**MXAN_1460 FtsK/SpoIIIE family protein, Myxococcus xanthus**

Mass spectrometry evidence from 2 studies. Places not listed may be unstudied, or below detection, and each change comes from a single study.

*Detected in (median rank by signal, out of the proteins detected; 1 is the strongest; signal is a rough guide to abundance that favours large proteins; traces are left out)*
- cultured cells [rank 1900 of 4500 (2 studies, 910 to 3000)]

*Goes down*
- mitomycin C (5 h) vs untreated, in exponentially growing suspension cultures of Myxococcus xanthus DK1622 in CTT medium: 2.1× (n=4)
- ddiA deletion vs wild type, both treated with mitomycin C for 5 h, in exponentially growing suspension cultures of Myxococcus xanthus DK1622 in CTT medium: 1.7× (n=4)